# MRI1 – Methylthioribose-1-phosphate isomerase, Oryctolagus cuniculus

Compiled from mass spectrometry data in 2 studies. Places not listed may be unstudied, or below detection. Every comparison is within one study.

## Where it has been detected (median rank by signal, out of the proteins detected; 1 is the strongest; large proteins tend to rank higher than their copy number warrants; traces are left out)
liver  rank 650 of 1100 (1 study)
liver (Oryctolagus cuniculus with Rabbit haemorrhagic disease virus)  rank 720 of 1200 (1 study)
heart left ventricle  rank 1600 of 4300 (1 study)